Title: Marveld2 MARVEL domain-containing protein 2 in Mus musculus

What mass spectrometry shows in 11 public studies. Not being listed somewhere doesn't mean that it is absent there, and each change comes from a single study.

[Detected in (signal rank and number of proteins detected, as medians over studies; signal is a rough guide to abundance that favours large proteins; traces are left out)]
  mini-oocytes	rank 1800 of 6000 (1 study)
  colon epithelium (Mus musculus with Citrobacter rodentium)	rank 2600 of 6300 (1 study)
  colon epithelial cells	rank 3300 of 6800 (3 studies, 3200 to 4100)
  kidney glomerulus	rank 4100 of 8800 (1 study)
  glomeruli	rank 5300 of 9700 (1 study)
  large intestine	rank 5100 of 7300 (1 study)

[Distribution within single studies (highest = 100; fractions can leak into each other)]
  fractions of 4T1 cells: small extracellular vesicles 100, motile vesicles 48, blebbisomes 39, large extracellular vesicles 39, down to 2800 g pellet 33

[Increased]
  Foxn1 overexpression vs GFP control, both in normoxia — cultured mouse keratinocytes co-cultured with dermal fibroblasts — 4.8-fold
  Foxn1 overexpression vs GFP control, both in hypoxia — cultured mouse keratinocytes co-cultured with dermal fibroblasts — 2.9-fold

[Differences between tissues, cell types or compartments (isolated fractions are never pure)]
  MoVes vs small EVs — extracellular vesicles from mouse 4T1 breast cancer cells — 1.7-fold lower (n=3)

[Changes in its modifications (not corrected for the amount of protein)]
  S117 and/or S121 phosphorylation (Q3UZP0): 72 h of epiblast-like cell induction vs untreated — mouse embryonic stem cells (E14TG2a) differentiated towards epiblast-like cells — 2.5-fold higher (n=4)